**Uncharacterized protein (PF3D7_0909600) in Plasmodium falciparum**

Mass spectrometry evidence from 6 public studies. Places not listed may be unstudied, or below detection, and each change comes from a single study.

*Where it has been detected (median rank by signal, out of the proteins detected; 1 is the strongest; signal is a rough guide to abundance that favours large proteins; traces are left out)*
  stage V gametocytes	#630 of 2300 (1 study)
  gametocytes	#1200 of 4300 (1 study)
  cultured cells	#1300 of 3800 (2 studies, 850 to 1700)
  asexual blood stage (Plasmodium falciparum with Homo sapiens)	#2000 of 5900 (1 study)
  cultured cells (Plasmodium falciparum with Homo sapiens)	#1700 of 2500 (1 study)

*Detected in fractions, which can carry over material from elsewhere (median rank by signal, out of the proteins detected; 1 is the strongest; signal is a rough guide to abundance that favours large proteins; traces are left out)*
  gametocytes, 45-60% sucrose fraction	#350 of 1700 (1 study)
  gametocytes, 35-45% sucrose fraction	#410 of 1700 (1 study)
  gametocytes, 25-35% sucrose fraction	#480 of 1600 (1 study)